**PGM2, Uncharacterized protein in Cavia porcellus [H0VP49]**

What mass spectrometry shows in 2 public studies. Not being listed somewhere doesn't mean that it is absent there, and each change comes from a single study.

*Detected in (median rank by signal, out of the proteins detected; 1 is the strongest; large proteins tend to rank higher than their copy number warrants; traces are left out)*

choroid — #65 of 6700 (1 study)
sclera — #110 of 6100 (1 study)
cochlea — #190 of 1300 (1 study)
retina — #1200 of 6600 (1 study)